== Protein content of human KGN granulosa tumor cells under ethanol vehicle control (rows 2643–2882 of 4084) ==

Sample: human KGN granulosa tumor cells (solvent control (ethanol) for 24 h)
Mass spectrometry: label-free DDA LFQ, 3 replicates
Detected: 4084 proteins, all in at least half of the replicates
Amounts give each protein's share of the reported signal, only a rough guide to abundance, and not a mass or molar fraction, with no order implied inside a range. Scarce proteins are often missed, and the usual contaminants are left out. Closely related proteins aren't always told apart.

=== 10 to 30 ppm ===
gene_name	protein
AAK1	AP2-associated protein kinase 1
ABCD1	ATP-binding cassette sub-family D member 1
ABHD12	Lysophosphatidylserine lipase ABHD12
ABI2	Abl interactor 2
ADNP	Activity-dependent neuroprotector homeobox protein
AHCTF1	Protein ELYS
AKAP9	A-kinase anchor protein 9
ALG2	Alpha-1,3/1,6-mannosyltransferase ALG2
ANKLE2	Ankyrin repeat and LEM domain-containing protein 2
ANPEP	Aminopeptidase N
ANTXR1	Anthrax toxin receptor 1
APOBEC3C	DNA dC->dU-editing enzyme APOBEC-3C
ARAF	Serine/threonine-protein kinase A-Raf
ARFGEF1	Brefeldin A-inhibited guanine nucleotide-exchange protein 1
ARHGAP12	Rho GTPase-activating protein 12
ARHGEF11	Rho guanine nucleotide exchange factor 11
ARL2	ADP-ribosylation factor-like protein 2
ASAP1	Arf-GAP with SH3 domain, ANK repeat and PH domain-containing protein 1
ATP5F1EP2/ATP5F1E	ATP synthase subunit epsilon-like protein, mitochondrial
ATP6AP2	Renin receptor
BABAM2	BRISC and BRCA1-A complex member 2
BCAM	Basal cell adhesion molecule
BCAP29	B-cell receptor-associated protein 29
BCKDHA	2-oxoisovalerate dehydrogenase subunit alpha, mitochondrial
BMS1	Ribosome biogenesis protein BMS1 homolog
BOLA2	BolA-like protein 2
BOP1	Ribosome biogenesis protein BOP1
BRCC3	Lys-63-specific deubiquitinase BRCC36
BTN3A3/BTN3A2	Butyrophilin subfamily 3 member A3
BUD31	Protein BUD31 homolog
CAMSAP2	Calmodulin-regulated spectrin-associated protein 2
CDC16	Cell division cycle protein 16 homolog
CDH11	Cadherin-11
CDK6	Cyclin-dependent kinase 6
CEBPZ	CCAAT/enhancer-binding protein zeta
CHID1	Chitinase domain-containing protein 1
CHTOP	Chromatin target of PRMT1 protein
CHURC1-FNTB	Protein farnesyltransferase subunit beta
CLCC1	Chloride channel CLIC-like protein 1
CLPP	ATP-dependent Clp protease proteolytic subunit, mitochondrial
CMAS	N-acylneuraminate cytidylyltransferase
CNTNAP1	Contactin-associated protein 1
COA3	Cytochrome c oxidase assembly factor 3 homolog, mitochondrial
COG6	Conserved oligomeric Golgi complex subunit 6
COG7	Conserved oligomeric Golgi complex subunit 7
COX20	Cytochrome c oxidase assembly protein COX20, mitochondrial
CPQ	Carboxypeptidase Q
CPSF2	Cleavage and polyadenylation specificity factor subunit 2
CPVL	Probable serine carboxypeptidase CPVL
CRIP2	Cysteine-rich protein 2
CRNKL1	Crooked neck-like protein 1
CTCF	Transcriptional repressor CTCF
CTR9	RNA polymerase-associated protein CTR9 homolog
CUX1	Protein CASP
DCUN1D1	DCN1-like protein 1
DDX54	ATP-dependent RNA helicase DDX54
DNAJC2	DnaJ homolog subfamily C member 2
DNMBP	Dynamin-binding protein
DOHH	Deoxyhypusine hydroxylase
DPY19L1	Protein C-mannosyl-transferase DPY19L1
DRAP1	Dr1-associated corepressor
DSG2	Desmoglein-2
DUSP3	Dual specificity protein phosphatase 3
DYNLT1	Dynein light chain Tctex-type 1
EDC3	Enhancer of mRNA-decapping protein 3
EEFSEC	Selenocysteine-specific elongation factor
ELMOD2	ELMO domain-containing protein 2
ELOVL1	Very long chain fatty acid elongase 1
EMC7	Endoplasmic reticulum membrane protein complex subunit 7
ENY2	Transcription and mRNA export factor ENY2
EXOSC7	Exosome complex component RRP42
FAM114A2	Protein FAM114A2
FAM234A	Protein FAM234A
FHL3	Four and a half LIM domains protein 3
FKBP5	Peptidyl-prolyl cis-trans isomerase FKBP5
FMR1	Fragile X messenger ribonucleoprotein 1
FTO	Alpha-ketoglutarate-dependent dioxygenase FTO
GALNS	N-acetylgalactosamine-6-sulfatase
GALNT7	N-acetylgalactosaminyltransferase 7
GATAD2B	Transcriptional repressor p66-beta
GIT1	ARF GTPase-activating protein GIT1
GLRX5	Glutaredoxin-related protein 5, mitochondrial
GNAQ	Guanine nucleotide-binding protein G(q) subunit alpha
GNPAT	Dihydroxyacetone phosphate acyltransferase
GPD1L	Glycerol-3-phosphate dehydrogenase 1-like protein
GSTZ1	Maleylacetoacetate isomerase
GTF2E1	General transcription factor IIE subunit 1
H6PD	GDH/6PGL endoplasmic bifunctional protein
HACD2	Very-long-chain (3R)-3-hydroxyacyl-CoA dehydratase 2
HEXIM1	Protein HEXIM1
HMBS	Porphobilinogen deaminase
HSPA14	Heat shock 70 kDa protein 14
IRF2BPL	Probable E3 ubiquitin-protein ligase IRF2BPL
KDM3B	Lysine-specific demethylase 3B
LACTB2	Endoribonuclease LACTB2
LAMTOR2	Ragulator complex protein LAMTOR2
LAMTOR3	Ragulator complex protein LAMTOR3
LNPK	Endoplasmic reticulum junction formation protein lunapark
LPIN1	Phosphatidate phosphatase LPIN1
LSG1	Large subunit GTPase 1 homolog
LTN1	E3 ubiquitin-protein ligase listerin
MAGT1	Dolichyl-diphosphooligosaccharide--protein glycosyltransferase subunit MAGT1
MAN1B1	Endoplasmic reticulum mannosyl-oligosaccharide 1,2-alpha-mannosidase
MCRIP1	Mapk-regulated corepressor-interacting protein 1
MECP2	Methyl-CpG-binding protein 2
METTL26	Methyltransferase-like 26
MFN1	Mitofusin-1
MIA2	Melanoma inhibitory activity protein 2
MIEN1	Migration and invasion enhancer 1
MINPP1	Multiple inositol polyphosphate phosphatase 1
MKI67	Proliferation marker protein Ki-67
MMP2	72 kDa type IV collagenase
MOV10	Helicase MOV-10
MPI	Mannose-6-phosphate isomerase
MRPL11	Large ribosomal subunit protein uL11m
MRPL14	Large ribosomal subunit protein uL14m
MRPL23	Large ribosomal subunit protein uL23m
MRPL41	Large ribosomal subunit protein mL41
MRPL45	Large ribosomal subunit protein mL45
MRPL48	Large ribosomal subunit protein mL48
MRPL53	Large ribosomal subunit protein mL53
MRPS16	Small ribosomal subunit protein bS16m
MRPS2	Small ribosomal subunit protein uS2m
MRPS35	Small ribosomal subunit protein mS35
MVD	Diphosphomevalonate decarboxylase
MYO1E	Unconventional myosin-Ie
NADK2	NAD kinase 2, mitochondrial
NCALD	Neurocalcin-delta
NCBP3	Nuclear cap-binding protein subunit 3
NCK1	SH2/SH3 adapter protein NCK1
NDRG3	Protein NDRG3
NDUFA12	NADH dehydrogenase [ubiquinone] 1 alpha subcomplex subunit 12
NDUFA7	NADH dehydrogenase [ubiquinone] 1 alpha subcomplex subunit 7
NDUFB3	NADH dehydrogenase [ubiquinone] 1 beta subcomplex subunit 3
NDUFB5	NADH dehydrogenase [ubiquinone] 1 beta subcomplex subunit 5, mitochondrial
NEDD4	E3 ubiquitin-protein ligase NEDD4
NFIX	Nuclear factor 1
NFU1	NFU1 iron-sulfur cluster scaffold homolog, mitochondrial
NHSL3	NHS-like protein 3
NIF3L1	NIF3-like protein 1
NOB1	RNA-binding protein NOB1
NOC4L	Nucleolar complex protein 4 homolog
NOL6	Nucleolar protein 6
NOSIP	Nitric oxide synthase-interacting protein
NT5C	5'(3')-deoxyribonucleotidase, cytosolic type
NUFIP2	FMR1-interacting protein NUFIP2
NUP35	Nucleoporin NUP35
OSBPL9	Oxysterol-binding protein-related protein 9
P3H4	Endoplasmic reticulum protein SC65
PDHX	Pyruvate dehydrogenase protein X component, mitochondrial
PDLIM4	PDZ and LIM domain protein 4
PEF1	Peflin
PELO	Protein pelota homolog
PEX11B	Peroxisomal membrane protein 11B
PIGK	GPI-anchor transamidase
PIGS	GPI-anchor transamidase component PIGS
PIK3C2A	Phosphatidylinositol 4-phosphate 3-kinase C2 domain-containing subunit alpha
PIP4K2A	Phosphatidylinositol 5-phosphate 4-kinase type-2 alpha
PITHD1	PITH domain-containing protein 1
PLEKHA5	Pleckstrin homology domain-containing family A member 5
PLGRKT	Plasminogen receptor (KT)
PNPLA6	Patatin-like phospholipase domain-containing protein 6
PNPO	Pyridoxine-5'-phosphate oxidase
POGLUT2	Protein O-glucosyltransferase 2
POGZ	Pogo transposable element with ZNF domain
POLR2H	DNA-directed RNA polymerases I, II, and III subunit RPABC3
PPAT	Amidophosphoribosyltransferase
PPIG	Peptidyl-prolyl cis-trans isomerase G
PPP4R3A	Serine/threonine-protein phosphatase 4 regulatory subunit 3A
PRPF38B	Pre-mRNA-splicing factor 38B
PSME4	Proteasome activator complex subunit 4
PTBP3	Polypyrimidine tract-binding protein 3
PTGR3	Prostaglandin reductase 3
PTP4A2	Protein tyrosine phosphatase type IVA 2
PTRH2	Peptidyl-tRNA hydrolase 2, mitochondrial
PUS7	Pseudouridylate synthase 7 homolog
PYM1	Partner of Y14 and mago
RAB8B	Ras-related protein Rab-8B
RABEP2	Rab GTPase-binding effector protein 2
RABL6	Rab-like protein 6
RALB	Ras-related protein Ral-B
RBBP9	Serine hydrolase RBBP9
RBFOX2	RNA binding protein fox-1 homolog 2
RELCH	RAB11-binding protein RELCH
RFC4	Replication factor C subunit 4
RHOT1	Mitochondrial Rho GTPase 1
RMDN3	Regulator of microtubule dynamics protein 3
RNF114	E3 ubiquitin-protein ligase RNF114
RNF20	E3 ubiquitin-protein ligase BRE1A
RNF214	RING finger protein 214
RNF40	E3 ubiquitin-protein ligase BRE1B
RP2	Protein XRP2
RRM2	Ribonucleoside-diphosphate reductase subunit M2
RRM2B	Ribonucleoside-diphosphate reductase subunit M2 B
RRP9	U3 small nucleolar RNA-interacting protein 2
SCRN2	Secernin-2
SEH1L	Nucleoporin SEH1
SEMA5A	Semaphorin-5A
SERPINE2	Glia-derived nexin
SETD7	Histone-lysine N-methyltransferase SETD7
SF3B4	Splicing factor 3B subunit 4
SF3B6	Splicing factor 3B subunit 6
SH3GLB2	Endophilin-B2
SLC25A22	Mitochondrial glutamate carrier 1
SLC30A1	Proton-coupled zinc antiporter SLC30A1
SLC30A7	Zinc transporter 7
SLC39A7	Zinc transporter SLC39A7
SNRPE	Small nuclear ribonucleoprotein E
SNX17	Sorting nexin-17
SPATS2	Spermatogenesis-associated serine-rich protein 2
STEAP3	Metalloreductase STEAP3
STK3	Serine/threonine-protein kinase 3
STRIP1	Striatin-interacting protein 1
STX8	Syntaxin-8
SYNE1	Nesprin-1
TACC2	Transforming acidic coiled-coil-containing protein 2
TGOLN2	Trans-Golgi network integral membrane protein 2
THOC3	THO complex subunit 3
TIA1	Cytotoxic granule associated RNA binding protein TIA1
TIGAR	Fructose-2,6-bisphosphatase TIGAR
TM9SF1	Transmembrane 9 superfamily member 1
TMA7/TMA7B	Translation machinery-associated protein 7
TMED3	Transmembrane emp24 domain-containing protein 3
TMED5	Transmembrane emp24 domain-containing protein 5
TMEM33	Transmembrane protein 33
TMEM87A	Transmembrane protein 87A
TOR1A	Torsin-1A
TRAM1	Translocating chain-associated membrane protein 1
TRMT11	tRNA (guanine(10)-N(2))-methyltransferase TRMT11
TST	Thiosulfate sulfurtransferase
TXNDC9	Thioredoxin domain-containing protein 9
TXNIP	Thioredoxin-interacting protein
UBA5	Ubiquitin-like modifier-activating enzyme 5
UBE4A	Ubiquitin conjugation factor E4 A
UBL5	Ubiquitin-like protein 5
UBQLN2	Ubiquilin-2
UQCR10	Cytochrome b-c1 complex subunit 9
VKORC1	Vitamin K epoxide reductase complex subunit 1
VMP1	Vacuole membrane protein 1
XPO5	Exportin-5